## Arginine biosynthesis bifunctional protein ArgJ (argJ) in Akkermansia muciniphila

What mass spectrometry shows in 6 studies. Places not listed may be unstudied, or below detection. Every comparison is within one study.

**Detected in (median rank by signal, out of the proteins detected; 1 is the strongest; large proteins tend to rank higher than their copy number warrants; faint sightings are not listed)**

cultured cells [rank 460 of 1400 (4 studies, 290 to 580)]
feces (Mus musculus with Bacteroides caecimuris with Akkermansia muciniphila) [rank 1600 of 3900 (1 study)]

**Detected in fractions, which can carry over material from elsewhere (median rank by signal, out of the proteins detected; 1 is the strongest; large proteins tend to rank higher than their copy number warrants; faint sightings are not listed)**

cultured cells, EV-free supernatant [rank 160 of 1000 (1 study)]

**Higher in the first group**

added Akkermansia muciniphila vs Bacteroides caecimuris alone, in control mice [feces of gnotobiotic mice colonized with Bacteroides caecimuris]: quantified only in wild type, +Akkermansia (n=6)

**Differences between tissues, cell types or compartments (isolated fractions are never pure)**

extracellular vesicles vs EV-free supernatant [secreted fractions of Akkermansia muciniphila culture medium]: 15-fold lower (n=3)